Guanine nucleotide-binding protein subunit gamma (GNG7), Macaca mulatta

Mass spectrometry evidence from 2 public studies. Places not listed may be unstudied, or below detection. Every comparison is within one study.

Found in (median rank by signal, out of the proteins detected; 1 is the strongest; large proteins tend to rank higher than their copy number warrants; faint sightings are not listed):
superior temporal gyrus — no. 350 of 6000 (1 study)
hypothalamus — no. 380 of 6100 (1 study)
frontal pole — no. 390 of 6000 (1 study)
hippocampus — no. 470 of 5800 (1 study)
supramarginal gyrus — no. 740 of 6200 (1 study)
dorsolateral prefrontal cortex — no. 400 of 1100 (1 study)
primary visual cortex — no. 470 of 1200 (1 study)
entorhinal cortex — no. 600 of 1300 (1 study)
kidney — no. 1300 of 5900 (1 study)
pituitary gland — no. 1700 of 7200 (1 study)
uterus — no. 1800 of 4800 (1 study)
stomach — no. 2100 of 6600 (1 study)
heart — no. 1600 of 3300 (1 study)
fallopian tube — no. 2500 of 6400 (1 study)
femoral vein — no. 1800 of 3300 (1 study)
carotid artery — no. 2300 of 4500 (1 study)
lung — no. 2800 of 6200 (1 study)
thyroid gland — no. 2600 of 5000 (1 study)
pancreas — no. 2900 of 5300 (1 study)
thymus — no. 3500 of 6800 (1 study)